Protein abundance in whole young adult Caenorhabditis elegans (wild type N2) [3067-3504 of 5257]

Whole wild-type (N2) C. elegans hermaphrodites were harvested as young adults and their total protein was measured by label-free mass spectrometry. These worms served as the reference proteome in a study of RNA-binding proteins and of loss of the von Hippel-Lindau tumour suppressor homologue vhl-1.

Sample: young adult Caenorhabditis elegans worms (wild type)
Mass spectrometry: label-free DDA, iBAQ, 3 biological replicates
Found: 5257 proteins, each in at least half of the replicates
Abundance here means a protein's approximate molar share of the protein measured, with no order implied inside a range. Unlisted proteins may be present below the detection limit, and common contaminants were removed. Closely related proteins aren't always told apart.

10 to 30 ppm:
5'-AMP-activated protein kinase subunit beta-1 (aakb-1) [Q9XUY2]; Acyl-CoA-binding protein homolog 3 (acbp-3) [Q20507]; Phospholipid/glycerol acyltransferase domain-containing protein (acl-5) [Q1ZXU8]; Phospholipid/glycerol acyltransferase domain-containing protein (acl-9) [Q23087]; Acyl-coenzyme A oxidase (acox-1.6) [Q93839]; Acyl-CoA synthetase 7 (acs-7) [Q17577]; BTB domain-containing protein (agns-1) [Q18986]; Aurora/IPL1-related protein kinase 2 (air-2) [O01427].
Anillin-like protein 1 (ani-1) [Q9XTT4]; AP-3 complex subunit beta (apb-3) [O62348]; Anaphase-promoting complex subunit 1 (apc-17) [Q17883]; TUG ubiquitin-like domain-containing protein (asps-1) [Q17425]; Autophagy-related protein 3 (atg-3) [Q9N369]; Uncharacterized protein (B0205.10) [O61747]; Uncharacterized protein B0361.3 (B0361.3) [Q7JPQ6]; BRO1 domain-containing protein BROX homolog (B0507.2) [Q22885].
Bromo domain-containing protein (bet-2) [Q20947]; Endoprotease bli-4 (bli-4) [P51559]; Flavin-containing monooxygenase (C01H6.4) [Q17585]; Uncharacterized protein C03F11.3 (C03F11.3) [Q11124]; HABP4_PAI-RBP1 domain-containing protein (C10G8.8) [H2KYP5]; Conserved domain protein (C18E9.5) [Q18091]; ATPase N2B (C30F12.2) [Q95YE1]; Glycoprotein-N-acetylgalactosamine 3-beta-galactosyltransferase 1 (C38H2.2) [Q18515].
Protein FAM50 homolog (C47E8.4) [Q18691]; DeHydrogenases, Short chain (C55A6.4) [P90779]; ATPase family protein 2 homolog (cdc-48.3) [Q21222]; DUF19 domain-containing protein (CELE_D1086.12) [B5U8P0]; TPR_REGION domain-containing protein (CELE_D2005.4) [Q93410]; ABC1 atypical kinase-like domain-containing protein (CELE_D2023.6) [O17735]; Glycosyltransferase 25 family member (CELE_D2045.9) [Q18989]; ZZ-type domain-containing protein (CELE_F02C12.1) [Q19107].
BEN domain-containing protein (CELE_F12F6.1) [G5EE62]; Protein kinase domain-containing protein (CELE_F14B8.5) [Q3HKC5]; GPI inositol-deacylase (CELE_F17H10.1) [G5ECN2]; Multicopper oxidase (CELE_F21D5.3) [Q19687]; Abnormal cell migration protein 18-like fibronectin type I domain-containing protein (CELE_F25E2.2) [G4SF79]; Acyl-CoA thioesterase II (CELE_F25E2.3) [Q19781]; Lipid droplet-associated hydrolase (CELE_F26A3.1) [Q93595]; Small-subunit processome (CELE_F27C1.6) [P91280].
Protein FAM91A1 (CELE_F33H2.2) [O62219]; CUB-like domain-containing protein (CELE_F35E12.10) [O02362]; EGF-like domain-containing protein (CELE_F40A3.2) [O16265]; Uncharacterized protein (CELE_F40A3.6) [O16266]; NADAR domain-containing protein (CELE_F40F8.11) [Q0G828]; E2F-associated phosphoprotein (CELE_F48E8.2) [Q09395]; Conserved plasma membrane protein (CELE_F53B3.5) [Q20713]; PHD-type domain-containing protein (CELE_F53H1.4) [Q86MG4].
TOG domain-containing protein (CELE_F54A3.2) [Q9N4J7]; DUF19 domain-containing protein (CELE_F54E4.3) [Q93786]; GST C-terminal domain-containing protein (CELE_F55A11.6) [Q2L6U7]; CAB39 protein (CELE_F56A8.9) [C0P287]; RNA polymerase II-associated protein 1 N-terminal domain-containing protein (CELE_F56B3.4) [C3JXE2]; NUC153 domain-containing protein (CELE_F58B3.4) [Q20969]; Major sperm protein (CELE_F58E6.5) [Q20981]; Ribonuclease P protein subunit p30 (CELE_H35B03.2) [V6CJB4].
AB hydrolase-1 domain-containing protein (CELE_K01A2.5) [Q9TZ58]; Tudor domain-containing protein (CELE_K02F6.7) [O16628]; WD_REPEATS_REGION domain-containing protein (CELE_K05C4.5) [Q9XUU8]; CCHC-type domain-containing protein (CELE_K08D12.3) [Q966I7]; Uncharacterized protein (CELE_R04D3.3) [Q21713]; DNA polymerase delta subunit 3 (CELE_R04F11.3) [Q21730]; Sphingomyelin phosphodiesterase 4 (CELE_R05D11.9) [Q95ZR2]; Dot/Icm T4SS effector (CELE_R05H10.3) [G5EDL4].
BTB domain-containing protein (CELE_R10E4.1) [Q21899]; Sulfhydryl oxidase (CELE_T10H10.2) [P91442]; tRNA/rRNA methyltransferase SpoU type domain-containing protein (CELE_T14B4.1) [Q22484]; Transcription termination factor 2 (CELE_T23H2.3) [P91494]; Kinesin motor domain-containing protein (CELE_T28C6.7) [C6KRI9]; START domain-containing protein 10 (CELE_T28D6.7) [O18155]; tRNA (adenine(58)-N(1))-methyltransferase catalytic subunit TRMT61A (CELE_W02A11.1) [G5EGR8]; DUF4105 domain-containing protein (CELE_W10G11.19) [O44923].
Pre-mRNA-splicing factor 38 (CELE_Y108G3AL.2) [Q95Y35]; N-alpha-acetyltransferase 40 (CELE_Y38A10A.7) [Q95X11]; Beta'-coat protein (CELE_Y41C4A.32) [A0A1D3PDA8]; Chitin-binding type-2 domain-containing protein (CELE_Y45F10B.13) [G5EGA2]; OTU domain-containing protein (CELE_Y48G1C.8) [V6CL97]; Fungal lipase-type domain-containing protein (CELE_Y49E10.18) [Q9XTU3]; protein disulfide-isomerase (CELE_Y49E10.4) [Q9XTU8]; Cytochrome-b5 reductase (CELE_Y52B11A.3) [Q7Z1J7].
RNA helicase (CELE_Y54G11A.3) [Q9XVZ6]; ATP-dependent RNA helicase DDX1 (CELE_Y55F3BR.1) [Q9N341]; DUF1279 domain-containing protein (CELE_Y56A3A.22) [Q9U237]; Ras modification protein ERF4 (CELE_Y57G11C.33) [H2L2L2]; Gamma-soluble NSF attachment protein (CELE_Y59A8B.8) [Q9NEQ8]; Phosphatidylethanolamine-binding protein (CELE_Y69E1A.5) [Q9XW37]; Aminotran_5 domain-containing protein (CELE_Y71H2B.5) [Q9N4F1]; tRNA (32-2'-O)-methyltransferase regulator THADA (CELE_Y92H12A.5) [Q2AAB7].
ShKT domain-containing protein (CELE_ZC434.9) [Q7JLE3]; YitH/HolE acetyltransferase (GNAT) domain-containing protein (CELE_ZK228.4) [K8FDY8]; Glucose-methanol-choline oxidoreductase N-terminal domain-containing protein (chdh-1) [Q18429]; Rootletin (che-10) [Q09EF7]; Charged multivesicular body protein 7 (chmp-7) [Q22718]; ATP-dependent DNA helicase II subunit 2 (cku-80) [Q21829]; C-type lectin domain-containing protein (clec-150) [O44871]; Cap-specific mRNA (nucleoside-2'-O-)-methyltransferase 1 (cmtr-1) [Q9NAA5].
Amidohydrolase-related domain-containing protein (cpin-1) [Q20166]; Choline/carnitine acyltransferase domain-containing protein (cpt-5) [G5EG54]; 3'-5' exonuclease crn-4 (crn-4) [Q10905]; WDHD1/CFT4 second beta-propeller domain-containing protein (ctf-4) [Q19520]; Cuticlin-3 (cut-3) [Q19707]; CWF19-like protein 1 homolog (cwf-19L1) [O16216]; Cyclin-H (cyh-1) [Q9N4U0]; CYtochrome P450 family (cyp-14a5) [Q27531].
sn-1-specific diacylglycerol lipase (dagl-2) [H2KY92]; DDB1- and CUL4-associated factor 13 (dcaf-13) [Q23494]; Endoribonuclease dcr-1 (dcr-1) [P34529]; ATP-dependent RNA helicase (ddx-10) [Q9N478]; Probable ATP-dependent RNA helicase DDX52 (ddx-52) [Q21736]; Dynactin subunit 4 (dnc-4) [Q18194]; J domain-containing protein (dnj-14) [Q21162]; DnaJ homolog subfamily C member 10 (dnj-27) [Q9XWE1].
2-(3-amino-3-carboxypropyl)histidine synthase subunit 1 (dph-1) [P49958]; Delta-like protein (dsl-3) [U4PBR7]; Rab GTPase-activating protein eat-17 (eat-17) [S6F527]; Trifunctional enzyme subunit alpha, mitochondrial (ech-1.1) [O17612]; Uncharacterized protein EEED8.3 (EEED8.3) [Q09294]; EF-hand domain-containing protein (efhd-1) [Q9U2A6]; CCHC-type domain-containing protein (egc-2) [Q18244]; Neuroendocrine convertase 2 (egl-3) [G5ECN9].
EH domain-binding protein 1 (ehbp-1) [G5ECW3]; EHS-1 (ehs-1) [Q9BIF4]; Translation initiation factor eIF2B subunit gamma (eif-2Bgamma) [P80361]; Putative fatty acid elongase 3 (elo-3) [P49191]; Ectopic P granules protein 6 (epg-6) [Q86MP3]; E3 ubiquitin-protein ligase etc-1 (etc-1) [O17736]; Ribosomal RNA-processing protein 43 (exos-8) [Q95QG7]; Exosome complex component RRP45 (exos-9) [Q20128].
Putative pyridoxal-phosphate dependent protein F13B12.4 (F13B12.4) [Q19374]; Uncharacterized protein F23B12.7 (F23B12.7) [Q19753]; Probable signal recognition particle 19 kDa protein (F37F2.2) [O61749]; LIM and SH3 domain protein F42H10.3 (F42H10.3) [P34416]; Probable 3-hydroxyacyl-CoA dehydrogenase F54C8.1 (F54C8.1) [P34439]; Uncharacterized protein F54C8.6 (F54C8.6) [P34444]; Periodic tryptophan protein 2 homolog (F55F8.3) [P91341]; fatty acid amide hydrolase (faah-2) [Q17447].
Extracellular serine/threonine protein kinase CeFam20 (famk-1) [Q9XTW2]; Fatty-acid and retinol-binding protein 1 (far-5) [Q19480]; F-box domain-containing protein (fbxa-64) [P91522]; Putative RNA-binding protein EEED8.10 (fbxl-3) [Q09299]; Leucine-rich repeat flightless-interacting protein 2 (flap-1) [H2KZX2]; Dimethylaniline monooxygenase (fmo-1) [G5EDP6]; Protein FRG1 homolog (frg-1) [O18282]; Putative glucosylceramidase 1 (gba-1) [O16580].
Putative glucosylceramidase 3 (gba-3) [G5ECR8]; GTP cyclohydrolase 1 feedback regulatory protein (gfrp-1) [D6RYD9]; Globin-like protein (glb-1) [P30627]; glutamine synthetase (gln-1) [Q95YD1]; Ras-related protein Rab (glo-1) [G5EBF0]; Germline survival defective-1 (gls-1) [Q8I4M5]; Polypeptide N-acetylgalactosaminyltransferase 3 (gly-3) [P34678]; glucosamine-phosphate N-acetyltransferase (gna-2) [G5EC27].
Golgin subfamily A conserved domain-containing protein (golg-2) [Q19989]; General transcription factor IIH subunit 4 (gtf-2h4) [Q9NA35]; HID-1 (hid-1) [G5EG65]; Cadherin-related hmr-1 (hmr-1) [Q967F4]; Maestro heat-like repeat-containing protein family member 1 homolog (hpo-27) [K8ERU3]; PB1 domain-containing protein (hpo-35) [Q93726]; CUB_2 domain-containing protein (hpo-6) [Q95Y17]; isoleucine--tRNA ligase (iars-2) [E2JL04].
Eukaryotic translation initiation factor 4E-4 (ife-4) [Q22888]; Intermediate filament protein ifp-1 (ifp-1) [Q09501]; Innexin-2 (inx-2) [Q9U3K5]; Innexin-8 (inx-8) [Q23593]; Protein isy-1 (isy-1) [Q20716]; Bifunctional lysine-specific demethylase and histidyl-hydroxylase NO66 (jmjc-1) [O01658]; Probable ubiquitin carboxyl-terminal hydrolase K02C4.3 (K02C4.3) [Q09931]; Probable inactive acireductone dioxygenase 2 (K07E1.1) [Q09407].
Casein kinase I isoform delta (kin-20) [Q20471]; Kinesin-like protein klp-12 (klp-12) [G5EGS3]; ARID domain-containing protein (let-526) [J7SA49]; PDZ domain-containing protein (lim-8) [Q95QI3]; F-box/WD repeat-containing protein lin-23 (lin-23) [Q09990]; Protein lin-28 (lin-28) [P92186]; C2H2-type domain-containing protein (lin-38) [O45950]; Protein lin-61 (lin-61) [B2D6M2].
Endoplasmic reticulum junction formation protein lunapark-1 (lnp-1) [Q17667]; LUC7-related splicing factor homolog (luc-7L) [Q09217]; Mesencephalic astrocyte-derived neurotrophic factor homolog (manf-1) [Q9N3B0]; alpha-1,2-Mannosidase (mans-3) [Q22120]; Ankyrin repeat and KH domain-containing protein mask-1 (mask-1) [Q21920]; Phosducin thioredoxin-like domain-containing protein (mau-8) [Q9U1X7]; HTH cro/C1-type domain-containing protein (mbf-1) [Q9XTV4]; [acyl-carrier-protein] S-malonyltransferase (mcat-1) [Q8ITY6].
Tubulin beta-1 chain (mec-7) [P12456]; Meiotic spindle formation protein mei-1 (mei-1) [P34808]; RRM domain-containing protein (melo-1) [Q9U203]; Mitochondrial Rho GTPase 1 (miro-1) [Q94263]; Probable pre-mRNA-splicing factor ATP-dependent RNA helicase mog-4 (mog-4) [O45244]; Probable pre-mRNA-splicing factor ATP-dependent RNA helicase mog-5 (mog-5) [Q09530]; Monensin-resistant homolog 2 (mon-2) [Q19338]; Sulfurtransferase (mpst-3) [Q9XTW9].
Serine/threonine-protein kinase mrck-1 (mrck-1) [O01583]; Multidrug resistance-associated protein 1 (mrp-4) [G5EFP3]; Large ribosomal subunit protein bL17m (mrpl-17) [Q9N3F3]; 39S ribosomal protein L30, mitochondrial (mrpl-30) [Q9UA63]; Mitochondrial Ribosomal Protein, Large (mrpl-39) [Q4W5T0]; 28S ribosomal protein S18a, mitochondrial (mrps-18a) [Q95PY4]; Small ribosomal subunit protein uS3m (mrps-24) [Q688C0]; Small ribosomal subunit protein mS26 (mrps-26) [Q95QS3].
DNA mismatch repair proteins mutS family domain-containing protein (msh-2) [Q9TXR4]; Ubiquitin carboxyl-terminal hydrolase (N1NVC2); NAD kinase 2, mitochondrial (nadk-2) [Q9XXI6]; N-acyl-phosphatidylethanolamine-hydrolyzing phospholipase D 2 (nape-2/nape-1) [Q965X9]; Protein MAK10 homolog (natc-1) [O17003]; NECAP PHear domain-containing protein (ncap-1) [Q9N489]; NADH dehydrogenase [ubiquinone] 1 alpha subcomplex subunit 8 (ndua-8) [Q9BL03]; Serine/threonine-protein kinase nekl-3 (nekl-3) [G5EFM9].
Neprilysin-2 (nep-2) [O44857]; Molybdopterin synthase catalytic subunit (nmrk-1) [P91500]; NAD(P) transhydrogenase, mitochondrial (nnt-1) [Q18031]; Nanos-type domain-containing protein (nos-3) [O18218]; Nicotinic receptor-associated protein 1 (nra-1) [Q9XUB9]; Nuclear RNAi defective-3 protein (nrde-3) [Q21691]; DUF19 domain-containing protein (nspg-9) [O17954]; Oxysterol-binding protein (obr-1) [G2HK04].
RRM domain-containing protein (pabp-2) [Q93233]; Serine/threonine-protein kinase pak-1 (pak-1) [Q17850]; PAN2-PAN3 deadenylation complex subunit PAN3 (panl-3) [P34653]; Poly [ADP-ribose] polymerase 1 (parp-1) [Q9N4H4]; Polyadenylation and cleavage factor homolog 11 (pcf-11) [Q09345]; DAO domain-containing protein (pdpr-1) [Q9U300]; Putative pyridoxal kinase (pdxk-1) [O01824]; GPI transamidase component PIG-S (pigs-1) [Q22496].
Protein kinase C-like 3 (pkc-3) [Q19266]; Phosphatidic acid phosphatase type 2/haloperoxidase domain-containing protein (plpp-1.1) [H2KZD2]; Phosphatidic acid phosphatase type 2/haloperoxidase domain-containing protein (plpp-1.3) [Q19403]; polyribonucleotide nucleotidyltransferase (pnpt-1) [Q965N3]; Amidophosphoribosyltransferase (ppat-1) [Q22134]; Prion-like-(Q/N-rich)-domain-bearing protein (pqn-24) [O01876]; Thioredoxin domain-containing protein (prdx-6) [Q8MXT1]; Pre-mRNA-processing factor 17 (prp-17) [O44729].
Pre-mRNA-splicing factor 18 (prp-18) [O45431]; Pre-mRNA-splicing factor 38 (prp-38) [Q18942]; Pre-mRNA processing factor 4 (PRP4)-like domain-containing protein (prp-4) [Q93339]; Peroxisomal biogenesis factor 11 (prx-11) [O62103]; Phosphatidylserine synthase (pssy-1) [Q09643]; Protein patched homolog 1 (ptc-1) [Q09614]; PUM-HD domain-containing protein (puf-3) [Q9U2G4]; Dihydropteridine reductase (qdpr-1) [Q9XVJ3].
Nitric oxide synthase-interacting protein homolog (R05G6.4) [Q21755]; Orotate phosphoribosyltransferase (R12E2.11) [O61790]; R151.8A protein (R151.8A) [G5EG26]; Ras-related protein Rab-35 (rab-35) [Q9U2C3]; GTP binding protein (ras-1) [G5EBK8]; RRM domain-containing protein (rbd-1) [Q9XU67]; RRM domain-containing protein (rbmx-2) [Q18318]; Replication factor C subunit 1 (rfc-1) [Q18841].
ATP-dependent RNA helicase A (rha-1) [Q22307]; DH domain-containing protein (rhgf-3) [A0A0K3AWN6]; 26S proteasome non-ATPase regulatory subunit 14 (rpn-11) [O76577]; ENTH domain-containing protein (rsd-3) [Q18453]; RNA-splicing ligase RtcB homolog (rtcb-1) [P90838]; RNA polymerase-associated protein RTF1 homolog (rtfo-1) [G5EBY0]; RNA helicase (sacy-1) [Q9N5K1]; Exocyst complex component 5 (sec-10) [Q18406].
Protein transport protein sec-16A.1 (sec-16A.1) [P34643]; Exocyst complex component 2 (sec-5) [Q22706]; SET domain-containing protein (set-29) [Q9BPP1]; Sideroflexin (sfxn-2) [Q09972]; Tyrosine-protein kinase sid-3 (sid-3) [Q10925]; NAD-dependent protein deacylase sir-2.2 (sir-2.2) [Q20480]; Helicase SKI2W (skih-2) [Q19103]; Proton-coupled zinc antiporter SLC30A5 (slc-30a5) [Q8WQB6].
Pre-mRNA-splicing factor SLU7 (sluh-7) [Q21278]; Structural maintenance of chromosomes protein 4 (smc-4) [Q20060]; SWI/SNF-related matrix-associated actin-dependent regulator of chromatin subfamily A containing DEAD/H box 1 homolog (smrd-1) [G5EDG2]; Small Nuclear RNA (snRNA) Associated protein (sna-2) [Q94050]; NADAR domain-containing protein (sna-3) [Q9GYR5]; V-SNARE coiled-coil homology domain-containing protein (snb-2) [Q19767]; Spastin homolog (spas-1) [Q8MNV0]; Neuropeptide-Like Protein (spig-20) [Q95YC6].
Saposin B-type domain-containing protein (spp-5) [Q86FL8]; Lysine-specific histone demethylase 1 (spr-5) [Q9XWP6]; Apple domain-containing protein (srap-1) [G5ECB4]; Zinc finger CCCH domain-containing protein 14 (sut-2) [Q95XU6]; HMG box domain-containing protein (swsn-3) [Q9BL39]; Synaptonemal complex protein SYP-1 (syp-1) [G5EGS8]; Putative syntaxin-3 (syx-3) [Q20024]; Uncharacterized protein T05G5.5 (T05G5.5) [P34558].
Putative neutral sphingomyelinase (T27F6.6) [O45870]; Transforming acid coiled-coil-containing protein 1 (tac-1) [G5ECG0]; Transmembrane protein 65 (tag-321) [Q95QS6]; Tyrosine aminotransferase (tatn-1) [Q93703]; Tubulin-specific chaperone A (tbca-1) [Q95XR1]; Tubulin gamma chain (tbg-1) [P34475]; Survival of motor neuron-related-splicing factor 30 (tdrd-3) [Q965Q9]; Death domain-containing protein (thoc-1) [Q9N5E3].
Tropomodulin (tmd-2) [H2KYK4]; Alpha,alpha-trehalose-phosphate synthase [UDP-forming] 1 (tps-1) [Q7YZT6]; Trehalase (tre-1) [G5EC40]; Trafficking protein particle complex subunit (trpp-1) [B1GRL5]; Trafficking protein particle complex subunit (trpp-4) [Q20100]; Transcription initiation factor IIB (ttb-1) [O16991]; TPR_REGION domain-containing protein (ttc-37) [Q9BKR2]; Titin homolog (ttn-1) [G4SLH0].
Transthyretin-like family protein (ttr-48) [Q23378]; Cytoplasmic tRNA 2-thiolation protein 1 (tut-1) [O76365]; Tax1-binding protein 3 homolog (txbp-3) [Q09506]; E3 ubiquitin-protein ligase UBR5 (ubr-5) [G5EDT9]; Nucleoside-diphosphatase uda-1 (uda-1) [Q9XU84]; glucuronosyltransferase (ugt-41) [O16922]; UDP-glucuronosyltransferase (ugt-5) [Q23336]; Putative UDP-glucuronosyltransferase ugt-60 (ugt-60) [P34317].
glucuronosyltransferase (ugt-64) [O16322]; Ubiquitin-like protease 2 (ulp-2) [Q23238]; AP-1 complex subunit mu-1-I (unc-101) [P35602]; Synaptojanin (unc-26) [G5ECL2]; CRE-UNC-96 protein (unc-96) [O76566]; Zinc finger protein unc-98 (unc-98) [Q19203]; Nucleolar pre-ribosomal-associated protein 1 C-terminal domain-containing protein (urb-1) [O16515]; DRIM domain-containing protein (utp-20) [Q19545].
valine--tRNA ligase (vars-1) [Q23360]; tRNA endonuclease vms-1 (vms-1) [P34511]; Vacuolar protein sorting-associated protein 45 (vps-45) [H2KYN0]; WaRThog (Hedgehog-like family) (wrt-10) [Q09635]; General transcription and DNA repair factor IIH helicase/translocase subunit XPB (xpb-1) [Q95PZ4]; General transcription and DNA repair factor IIH helicase subunit XPD (xpd-1) [Q9N3L2]; Probable adenylate kinase isoenzyme ZK673.2 (ZK673.2) [Q09629].

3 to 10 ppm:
Adducin-related protein 2 (add-2) [Q20952]; Double-stranded RNA-specific adenosine deaminase adr-2 (adr-2) [Q22618]; AIP/AIPL N-terminal FKBP-type PPIase domain-containing protein (aipr-1) [Q18888]; A kinase anchor protein (aka-1) [Q18930]; Actin-related protein 10 (arp-11) [Q9GYR2]; Acid ceramidase (asah-1) [O45686]; Uncharacterized protein (B0379.1) [Q9XU45]; Probable protein phosphatase methylesterase 1 (B0464.9) [Q9BIB3]; Bublin coiled-coil protein (bbln-1) [Q18012]; Beta,beta-carotene 9',10'-oxygenase (bcmo-2) [Q9TXT9]; Kinesin-like protein (bmk-1) [G5EGL7]; PAP-associated domain-containing protein (C07D10.5) [Q17780]; EGF-like domain-containing protein (C09F9.2) [O62055]; Rhomboid domain-containing protein (C09G9.1) [Q17871]; BSD domain-containing protein (C16C2.4) [O17591]; Activator of Hsp90 ATPase homolog 1-like protein (C18A11.1) [Q18070]; GRIP domain-containing protein (C18C4.7) [Q8MNV5]; Alpha-methylacyl-CoA racemase (C24A3.4) [Q18122]; Thioredoxin-related transmembrane protein 2 homolog (C35D10.10) [Q18484]; Flavin-containing monooxygenase (C46H11.2) [Q9GYJ1]; Dymeclin (C47D12.2) [Q18668]; Methyltransf_11 domain-containing protein (C51E3.9) [G3MU39].
Probable trafficking protein particle complex subunit 13 homolog (C56C10.7) [Q95QQ2]; Splicing factor Cactin (cacn-1) [G5EG14]; Carbonic anhydrase (cah-6) [O02637]; Adenylyl cyclase-associated protein (cas-2) [O02096]; Cyclin-dependent kinase 7 (cdk-7) [G5EFV5]; 1,2-dihydroxy-3-keto-5-methylthiopentene dioxygenase (CELE_F42F12.4) [Q20340]; DUF1691 domain-containing protein (CELE_F55A12.2) [Q8T3H1]; NUC153 domain-containing protein (CELE_K07F5.14) [Q21298]; CUB domain-containing protein (CELE_R10H10.3) [Q21916]; Apple domain-containing protein (CELE_T21B6.3) [Q22631]; Membrane protein BRI3 (CELE_T28C6.8) [Q9XVW9]; RNB domain-containing protein (CELE_W06E11.1) [Q23206]; Elongator complex protein 5 (CELE_W09B6.4) [H2L0M1]; DUF148 domain-containing protein (CELE_Y47G6A.15) [Q65XX4]; DNA-directed RNA polymerase III subunit (CELE_Y47G6A.9) [Q9N3T3]; Activating signal cointegrator 1 complex subunit 3 (CELE_Y54E2A.4) [Q9XWI1]; Mitochondrial genome maintenance exonuclease 1 (CELE_Y54F10AR.2) [Q9N3C2]; ATP-dependent DNA helicase (CELE_Y69H2.7) [Q9U1U3]; diacylglycerol cholinephosphotransferase (cept-2) [G5EC25]; C-type lectin domain-containing protein (clec-50) [Q9XUL7]; Catalase (ctl-3) [Q8MYL7]; CYtochrome P450 family (cyp-34a9) [H2KY68].
Delta(24)-sterol reductase homolog dhcr-24 (dhcr-24) [O17397]; SH3 domain-containing GRB2-like protein (dnbp-1) [G5ECK4]; DnaJ homolog subfamily C member 21 (dnj-17) [O62360]; FYVE-type domain-containing protein (eea-1) [Q5FC45]; BRO1 domain-containing protein (ego-2) [G5EBN5]; DNA methyltransferase 1-associated protein 1 (ekl-4) [Q8WQA7]; Cell division cycle protein 16 homolog (emb-27) [G5EG38]; Cnd1 domain-containing protein (evl-14) [G5EC05]; Uncharacterized protein F10E9.4 (F10E9.4) [P34398]; Brix domain-containing protein F44G4.1 (F44G4.1) [P54073]; Purple acid phosphatase (F5GUC7); peptidylprolyl isomerase (fkb-7) [O61826]; GBD/FH3 domain-containing protein (frl-1) [Q9BL72]; glutaminase (glna-1) [H2L2H2]; DNA topoisomerase (H1UBJ9); HECT domain-containing protein (herc-1) [Q9BL11]; beta-N-acetylhexosaminidase (hex-3) [G5EDG9]; Kinetochore protein Nuf2 homolog (him-10) [Q21952]; DUF833-domain-containing protein (hrg-10) [Q9U1Q8]; RRM domain-containing protein (hrpl-1) [Q95QR5]; Myosin motor domain-containing protein (hum-4) [Q20456]; Aminopeptidase P N-terminal domain-containing protein (icpp-55) [O61710].
KAP NTPase domain-containing protein (kdin-1) [Q27GQ4]; EGF-like domain-containing protein (kola-2) [Q7Z1P7]; Protein kup-1 (kup-1) [P34705]; Beta-lactamase-related domain-containing protein (lact-3) [Q21569]; leucine--tRNA ligase (lars-2) [Q23511]; DNA-directed RNA polymerase III subunit RPC3 (let-611) [Q8IG67]; Pre-mRNA-splicing factor CWC22 homolog (let-858) [Q17336]; ShKT domain-containing protein (lgc-22) [I2HA93]; Retinoblastoma-like protein homolog lin-35 (lin-35) [G5EDT1]; Protein lin-9 (lin-9) [P30630]; U6 snRNA-associated Sm-like protein LSm8 (lsm-8) [Q95XD4]; Cell division cycle protein 23 homolog (mat-3) [Q19294]; Mediator of RNA polymerase II transcription subunit 20 (mdt-20) [Q9N5A1]; Protein memo-1 homolog (memo-1) [Q22915]; Protein wntless homolog (mig-14) [Q7YWX7]; Matrix non-peptidase homolog 1 (mnp-1) [P46557]; MOB kinase activator-like 3 (mob-3) [W6RY92]; Calx-beta domain-containing protein (ncx-3) [G5ECW0]; Pseudocleavage protein nop-1 (nop-1) [Q09314]; Protein npp-24 (npp-24) [Q09372]; 26S rRNA (cytosine-C(5))-methyltransferase nsun-5 (nsun-5) [Q9NAA7]; Notch ligand osm-11 (osm-11) [O45346].
Protein pad-1 (pad-1) [Q9XW10]; Partitioning defective protein 6 (par-6) [Q9NAN2]; 3-phosphoinositide-dependent protein kinase 1 (pdk-1) [Q9Y1J3]; Protein pelota homolog (pelo-1) [P50444]; Piezo-type mechanosensitive ion channel component 1 (pezo-1) [A0A061ACU2]; GDP-fucose protein O-fucosyltransferase 1 (pfut-1) [Q18014]; ATP-binding cassette sub-family D member 4 (pmp-3) [Q18843]; Prion-like-(Q/N-rich)-domain-bearing protein (pqn-89) [Q9N2X8]; Methyltransferase domain-containing protein (prmt-6) [O61833]; SSD domain-containing protein (ptr-23) [G5EE13]; PUM-HD domain-containing protein (puf-9) [Q23191]; Peroxidasin homolog pxn-1 (pxn-1) [Q1ENI8]; Hexokinase (Q6BET1); ATP-dependent (S)-NAD(P)H-hydrate dehydratase (R107.2) [P32740]; Ras-related protein rab-39 (rab-39) [Q18969]; Probable histone-binding protein rba-1 (rba-1) [P90917]; Retinoblastoma-binding protein homolog 5 (rbbp-5) [Q09309]; Minor tail protein (rexd-1) [Q9N412]; Neuronal immunoglobulin domain-containing protein rig-3 (rig-3) [Q18806]; Splicing factor 3B subunit 4 (sap-49) [Q09442]; SCAVenger receptor (CD36 family) related (scav-4) [Q19344]; Peptidyl-prolyl cis-trans isomerase sig-7 (sig-7) [G5EEW6].
Putative zinc finger matrin-type protein snu-23 (snu-23) [P34670]; Tensin homolog (tns-1) [H2L045]; Trehalase (tre-3) [F5GUD3]; Transcellular chaperone signaling (X)cross tissue (txt-6) [H2L073]; Serine/threonine-protein kinase unc-51 (unc-51) [Q23023]; Uracil-DNA glycosylase (ung-1) [Q9U221]; Tyrosine-protein kinase receptor ver-3 (ver-3) [Q21038]; Protein SHQ1 homolog (Y48A5A.1) [Q9TYM6]; Uncharacterized protein ZK632.12 (ZK632.12) [P34657].